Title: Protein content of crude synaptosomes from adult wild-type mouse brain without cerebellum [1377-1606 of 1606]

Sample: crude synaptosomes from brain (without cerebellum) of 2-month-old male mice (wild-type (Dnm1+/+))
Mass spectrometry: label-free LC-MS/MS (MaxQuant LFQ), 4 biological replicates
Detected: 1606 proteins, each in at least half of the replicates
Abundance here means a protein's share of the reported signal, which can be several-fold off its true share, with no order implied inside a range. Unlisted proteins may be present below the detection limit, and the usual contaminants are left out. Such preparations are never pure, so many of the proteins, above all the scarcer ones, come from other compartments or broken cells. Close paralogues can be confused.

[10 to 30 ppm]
Gene,Description,Annotated in
Abcb8,Mitochondrial potassium channel ATP-binding subunit,mitochondrion
Acp6,Lysophosphatidic acid phosphatase type 6,mitochondrion
Adk,Adenosine kinase,nucleus and cytoplasm
Adsl,Adenylosuccinate lyase,
Afdn,Afadin,cell junction and adherens junction
Ap1s1,AP-1 complex subunit sigma-1A,Golgi and cytoplasmic vesicle membrane
Appl1,DCC-interacting protein 13-alpha,early endosome membrane and nucleus
Atp6ap1,V-type proton ATPase subunit S1,endoplasmic reticulum and cytoplasmic vesicle
Blvrb,Flavin reductase (NADPH),cytoplasm
Btbd17,BTB/POZ domain-containing protein 17,secreted
Cdc42ep4,Cdc42 effector protein 4,endomembrane system and cytoplasm
Chmp5,Charged multivesicular body protein 5,cytoplasm and cytosol
Clu,Clusterin,secreted and nucleus
Cmpk2,"UMP-CMP kinase 2, mitochondrial",mitochondrion
Coq6,"Ubiquinone biosynthesis monooxygenase COQ6, mitochondrial",mitochondrion and Golgi
Cox7a2l,"Cytochrome c oxidase subunit 7A2-like, mitochondrial",mitochondrion
Cryzl2,Quinone oxidoreductase-like protein 2,
Ctnna1,Catenin alpha-1,cytoplasm and cytoskeleton
Cyb5a,Cytochrome b5,endoplasmic reticulum and microsome membrane
Cyp46a1,Cholesterol 24-hydroxylase,endoplasmic reticulum and microsome membrane
Cyria,CYFIP-related Rac1 interactor A,membrane
Dap3,Small ribosomal subunit protein mS29,mitochondrion
Dguok,"Deoxyguanosine kinase, mitochondrial",mitochondrion and cytoplasm
Dmac2l,"ATP synthase subunit s, mitochondrial",mitochondrion
Dtymk,Thymidylate kinase,
Efnb3,Ephrin-B3,membrane
Elmo2,Engulfment and cell motility protein 2,cytoplasm and cytosol
Endog,"Endonuclease G, mitochondrial",mitochondrion
Erlin2,Erlin-2,endoplasmic reticulum
Ethe1,"Persulfide dioxygenase ETHE1, mitochondrial",cytoplasm and nucleus
Fam177a1,Protein FAM177A1,
Fbxl16,F-box/LRR-repeat protein 16,
Fsd1,Fibronectin type III and SPRY domain-containing protein 1,cytoplasm and cytoskeleton
Gars1,Glycine--tRNA ligase,cytoplasm and mitochondrion
Gmppb,Mannose-1-phosphate guanylyltransferase catalytic subunit beta,cytoplasm
Hapln1,Hyaluronan and proteoglycan link protein 1,secreted and extracellular space
Hdac11,Histone deacetylase 11,nucleus
Higd1a,"HIG1 domain family member 1A, mitochondrial",mitochondrion
Hspa12b,Heat shock 70 kDa protein 12B,
Jup,Junction plakoglobin,cell junction and adherens junction
KCNIP4,Kv channel-interacting protein 4,cell membrane and cytoplasm
Lpgat1,Acyl-CoA:lysophosphatidylglycerol acyltransferase 1,endoplasmic reticulum
Ly6h,Lymphocyte antigen 6H,cell membrane
Map2k2,Dual specificity mitogen-activated protein kinase kinase 2,cytoplasm and membrane
Mark2,Serine/threonine-protein kinase MARK2,cell membrane and lateral cell membrane
Mrpl11,Large ribosomal subunit protein uL11m,mitochondrion
Mrpl4,Large ribosomal subunit protein uL4m,mitochondrion
Mrps26,Small ribosomal subunit protein mS26,mitochondrion
Mrps28,Small ribosomal subunit protein bS1m,mitochondrion
Mtdh,Protein LYRIC,endoplasmic reticulum and nucleus
Nap1l1,Nucleosome assembly protein 1-like 1,nucleus and cytoplasm
Ncan,Neurocan core protein,secreted
Neo1,Neogenin,cell membrane
Nit1,Deaminated glutathione amidase,mitochondrion and cytoplasm
Nos1,Nitric oxide synthase 1,cell membrane and sarcolemma
Nudc,Nuclear migration protein nudC,cytoplasm and cytoskeleton
Opa3,Optic atrophy 3 protein homolog,mitochondrion
Pak2,Serine/threonine-protein kinase PAK 2,cytoplasm and nucleus
Pcdha4/Pcdhga4,Protocadherin alpha-4,cell membrane
Phpt1,14 kDa phosphohistidine phosphatase,cytoplasm
Pitpnm1,Membrane-associated phosphatidylinositol transfer protein 1,cytoplasm and Golgi
Plcl2,Inactive phospholipase C-like protein 2,cytoplasm
Poldip2,Polymerase delta-interacting protein 2,mitochondrion and nucleus
Ppp1r11,E3 ubiquitin-protein ligase PPP1R11,
Ppp1r12a,Protein phosphatase 1 regulatory subunit 12A,cytoplasm and cytoskeleton
Prickle2,Prickle-like protein 2,nucleus
Prkaa1,5'-AMP-activated protein kinase catalytic subunit alpha-1,cytoplasm and nucleus
Psmc6,26S proteasome regulatory subunit 10B,cytoplasm and nucleus
Psmd6,26S proteasome non-ATPase regulatory subunit 6,
Pycr3,Pyrroline-5-carboxylate reductase 3,cytoplasm
Rab12,Ras-related protein Rab-12,recycling endosome membrane and lysosome
Rab33b,Ras-related protein Rab-33B,Golgi and preautophagosomal structure membrane
Rap1gap2,Rap1 GTPase-activating protein 2,cytoplasm
Rell2,RELT-like protein 2,cell membrane
Rgs7bp,Regulator of G-protein signaling 7-binding protein,nucleus and cytoplasm
Rmdn3,Regulator of microtubule dynamics protein 3,mitochondrion and cytoplasm
Rnf14,E3 ubiquitin-protein ligase RNF14,cytoplasm and nucleus
RPL13A,Large ribosomal subunit protein uL13,cytoplasm
Rpl14,Large ribosomal subunit protein eL14,cytoplasm
Rpl15,Large ribosomal subunit protein eL15,cytoplasm
Rpl32,Large ribosomal subunit protein eL32,cytoplasm
Rps18,Small ribosomal subunit protein uS13,cytoplasm
Sacm1l,Phosphatidylinositol-3-phosphatase SAC1,endoplasmic reticulum and Golgi
Scamp1,Secretory carrier-associated membrane protein 1,Golgi and recycling endosome membrane
Scarb2,Lysosome membrane protein 2,lysosome
Sco1,"Protein SCO1 homolog, mitochondrial",mitochondrion
Scyl2,SCY1-like protein 2,cytoplasmic vesicle and clathrin-coated vesicle
Sgsm1,Small G protein signaling modulator 1,Golgi and cytoplasm
Slc1a4,Neutral amino acid transporter A,membrane and melanosome
Slc9a1,Sodium/hydrogen exchanger 1,cell membrane and basolateral cell membrane
Sparcl1,SPARC-like protein 1,secreted and extracellular space
Srgap2,SLIT-ROBO Rho GTPase-activating protein 2,cell membrane and cell projection
Suox,"Sulfite oxidase, mitochondrial",mitochondrion
SYNCRIP,Heterogeneous nuclear ribonucleoprotein Q,cytoplasm and microsome
Tbrg4,FAST kinase domain-containing protein 4,mitochondrion
Tdrkh,Tudor and KH domain-containing protein,cytoplasm and mitochondrion
Timm23,Mitochondrial import inner membrane translocase subunit Tim23,mitochondrion
Tmem11,"Transmembrane protein 11, mitochondrial",mitochondrion
Tmx3,Protein disulfide-isomerase TMX3,endoplasmic reticulum
Tmx4,Thioredoxin-related transmembrane protein 4,nucleus and endoplasmic reticulum
Tomm20,Mitochondrial import receptor subunit TOM20 homolog,mitochondrion
Trio,Triple functional domain protein,cytoplasm and cell projection
Trp53i11,Tumor protein p53-inducible protein 11,membrane
Ttyh3,Protein tweety homolog 3,cell membrane
Vps13c,Intermembrane lipid transfer protein VPS13C,mitochondrion and lipid droplet
Vps51,Vacuolar protein sorting-associated protein 51 homolog,Golgi and recycling endosome
Wfs1,Wolframin,endoplasmic reticulum and cytoplasmic vesicle

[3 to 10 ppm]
Gene name,Protein,Annotated in
Abl2,Tyrosine-protein kinase ABL2,cytoplasm and cytoskeleton
Acsl3,Fatty acid CoA ligase Acsl3,mitochondrion and peroxisome
Adck1,AarF domain-containing protein kinase 1,mitochondrion
Adcy2,Adenylate cyclase type 2,membrane and cell membrane
Adgrb2,Adhesion G protein-coupled receptor B2,cell membrane and secreted
Ado,2-aminoethanethiol dioxygenase,
Adss2,Adenylosuccinate synthetase isozyme 2,cytoplasm and mitochondrion
Agpat4,1-acyl-sn-glycerol-3-phosphate acyltransferase delta,endoplasmic reticulum
Akt3,RAC-gamma serine/threonine-protein kinase,nucleus and cytoplasm
Ankrd63,Ankyrin repeat domain-containing protein 63,
Apba1/Apba2,Amyloid-beta A4 precursor protein-binding family A member 1,cytoplasm and perinuclear region
Aplp1,Amyloid beta precursor like protein 1,cell membrane and cytoplasm
Araf,Serine/threonine-protein kinase A-Raf,
Asic1,Acid-sensing ion channel 1,cell membrane and postsynaptic cell membrane
Atpaf1,ATP synthase mitochondrial F1 complex assembly factor 1,mitochondrion
Bcas3,BCAS3 microtubule associated cell migration factor,nucleus and cytoplasm
Bckdk,Branched-chain alpha-ketoacid dehydrogenase kinase,mitochondrion
Blvra,Biliverdin reductase A,cytoplasm and cytosol
Brinp1,BMP/retinoic acid-inducible neural-specific protein 1,cytoplasm
Clvs1,Clavesin-1,Golgi and early endosome membrane
Cpt1c,Palmitoyl thioesterase CPT1C,synapse and cell projection
Csde1,Cold shock domain-containing protein E1,cytoplasm and stress granule
Ctsa,Lysosomal protective protein,lysosome
Cul1,Cullin-1,
Cul5,Cullin-5,nucleus
Daam1,Disheveled-associated activator of morphogenesis 1,cytoplasm and cytoskeleton
Dctn4,Dynactin subunit 4,cytoplasm and cytoskeleton
Dip2a,Disco-interacting protein 2 homolog A,cell membrane and mitochondrion
Dip2b,Disco-interacting protein 2 homolog B,cell projection and dendrite
Dmd,Dystrophin,cell membrane and sarcolemma
Dnajc19,Mitochondrial import inner membrane translocase subunit TIM14,mitochondrion
Dync1li2,Cytoplasmic dynein 1 light intermediate chain 2,cytoplasm and cytoskeleton
Emc1,ER membrane protein complex subunit 1,endoplasmic reticulum
Emd,Emerin,nucleus
Eml1,Echinoderm microtubule-associated protein-like 1,cytoplasm and perinuclear region
Enah,Protein enabled homolog,cytoplasm and cytoskeleton
Exoc1,Exocyst complex component 1,midbody and midbody ring
F3,Tissue factor,membrane
Faah,Fatty-acid amide hydrolase 1,endoplasmic reticulum and Golgi
Fah,Fumarylacetoacetase,
Fam171b,Protein FAM171B,cytoplasmic granule and membrane
Fam81a,Protein FAM81A,postsynaptic density and cytoplasm
G3bp2,Ras GTPase-activating protein-binding protein 2,cytoplasm and stress granule
Glrx2,"Glutaredoxin-2, mitochondrial",mitochondrion and nucleus
Gps1,COP9 signalosome complex subunit 1,cytoplasm and nucleus
Grm7,Metabotropic glutamate receptor 7,cell membrane
Hax1,HCLS1-associated protein X-1,mitochondrion and endoplasmic reticulum
Ide,Insulin-degrading enzyme,cytoplasm and cytosol
Iqsec3,IQ motif and SEC7 domain-containing protein 3,cytoplasm and postsynaptic density
Isoc2a,Isochorismatase domain-containing protein 2A,cytoplasm and nucleus
Isyna1,Inositol-3-phosphate synthase 1,cytoplasm
Lrrtm1,Leucine-rich repeat transmembrane neuronal protein 1,cell membrane and postsynaptic cell membrane
Mcat,"Malonyl-CoA-acyl carrier protein transacylase, mitochondrial",mitochondrion
Mob4,MOB-like protein phocein,cytoplasm and perinuclear region
Mpp1,55 kDa erythrocyte membrane protein,cell membrane and cell projection
Mrpl18,Large ribosomal subunit protein uL18m,mitochondrion
Mrpl19,Large ribosomal subunit protein bL19m,mitochondrion
Mrpl53,Large ribosomal subunit protein mL53,mitochondrion
Mrps22,Small ribosomal subunit protein mS22,mitochondrion
Mrps23,Small ribosomal subunit protein mS23,mitochondrion
Mrps5,Small ribosomal subunit protein uS5m,mitochondrion
Myh14,Myosin-14,
Ncln,BOS complex subunit NCLN,endoplasmic reticulum
Ndufaf1,"Complex I intermediate-associated protein 30, mitochondrial",mitochondrion
Ndufaf4,NADH dehydrogenase [ubiquinone] 1 alpha subcomplex assembly factor 4,mitochondrion and membrane
Nedd8,Ubiquitin-like protein NEDD8,nucleus
Nit2,Omega-amidase NIT2,cytoplasm
Nmral1,NmrA-like family domain-containing protein 1,cytoplasm and perinuclear region
Nomo1,BOS complex subunit NOMO1,endoplasmic reticulum
Nt5m,"5'(3')-deoxyribonucleotidase, mitochondrial",mitochondrion
Ocrl,Inositol polyphosphate 5-phosphatase OCRL,cytoplasmic vesicle and phagosome membrane
Padi2,Protein-arginine deiminase type-2,cytoplasm
Pgm3,Phosphoacetylglucosamine mutase,
Plcxd3,PI-PLC X domain-containing protein 3,cytoplasm
Plekhb1,Pleckstrin homology domain-containing family B member 1,membrane and cytoplasm
Plppr3,Phospholipid phosphatase-related protein type 3,membrane
Pmm1,Phosphomannomutase 1,cytoplasm
Prkar1b,cAMP-dependent protein kinase type I-beta regulatory subunit,cell membrane
Prune1,Exopolyphosphatase PRUNE1,cytoplasm and nucleus
Psmb2,Proteasome subunit beta type-2,cytoplasm and nucleus
Psmd1,26S proteasome non-ATPase regulatory subunit 1,
Ptcd3,Small ribosomal subunit protein mS39,mitochondrion
Ptpmt1,Phosphatidylglycerophosphatase and protein-tyrosine phosphatase 1,mitochondrion
Ptprn2,Receptor-type tyrosine-protein phosphatase N2,cytoplasmic vesicle and secretory vesicle membrane
Ptrh2,"Peptidyl-tRNA hydrolase 2, mitochondrial",mitochondrion
Qrsl1,"Glutamyl-tRNA(Gln) amidotransferase subunit A, mitochondrial",mitochondrion
Rab15,Ras-related protein Rab-15,cell membrane
Rabl6,Rab-like protein 6,nucleus and cytoplasm
Rexo2,"Oligoribonuclease, mitochondrial",mitochondrion and cytoplasm
Ric8a,Chaperone Ric-8A,cytoplasm and cell cortex
Rpl17,Large ribosomal subunit protein uL22,cytoplasm
Rpl21,Large ribosomal subunit protein eL21,cytoplasm and cytosol
Rpl23,Large ribosomal subunit protein uL14,cytoplasm
Rps19,Small ribosomal subunit protein eS19,cytoplasm and nucleus
Rps26,Small ribosomal subunit protein eS26,cytoplasm and cytosol
Rps4x,Small ribosomal subunit protein eS4,cytoplasm and nucleus
Rps5,Small ribosomal subunit protein uS7,cytoplasm and nucleus
Rundc3a,RUN domain-containing protein 3A,
Sh3kbp1,SH3 domain-containing kinase-binding protein 1,cytoplasm and cytoskeleton
Slc25a10,Mitochondrial dicarboxylate carrier,mitochondrion
Slc30a9,"Proton-coupled zinc antiporter SLC30A9, mitochondrial",mitochondrion and nucleus
Slc4a7,Sodium bicarbonate cotransporter 3,basolateral cell membrane and apical cell membrane
Slc6a3,Sodium-dependent dopamine transporter,cell membrane and cell projection
Snd1,Staphylococcal nuclease domain-containing protein 1,cytoplasm and nucleus
Snx5,Sorting nexin-5,endosome and early endosome
Spg7,Mitochondrial inner membrane m-AAA protease component paraplegin,mitochondrion
Spryd4,SPRY domain-containing protein 4,
Srm,Spermidine synthase,
Stmn1,Stathmin,cytoplasm and cytoskeleton
Supv3l1,"ATP-dependent RNA helicase SUPV3L1, mitochondrial",nucleus and mitochondrion
Svop,Synaptic vesicle 2-related protein,cytoplasmic vesicle and secretory vesicle
Tmem106b,Transmembrane protein 106B,late endosome membrane and lysosome
Tpbg,Trophoblast glycoprotein,cell membrane
Tstd3,Thiosulfate sulfurtransferase/rhodanese-like domain-containing protein 3,
Ubr4,E3 ubiquitin-protein ligase UBR4,cytoplasm and cytoskeleton
Uchl3/Uchl4,Ubiquitin carboxyl-terminal hydrolase isozyme L3,cytoplasm
Wnk2,Serine/threonine-protein kinase WNK2,cytoplasm and cell membrane
Yars2,"Tyrosine--tRNA ligase, mitochondrial",mitochondrion
Ykt6,Synaptobrevin homolog YKT6,cytoplasm and cytosol

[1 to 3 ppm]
Gene,Protein,Annotated in
Clcn6,H(+)/Cl(-) exchange transporter 6,late endosome membrane
Lgalsl,Galectin-related protein,
Rmnd1,Required for meiotic nuclear division protein 1 homolog,mitochondrion
Sirt3,NAD-dependent protein deacetylase sirtuin-3,mitochondrion and cytoplasm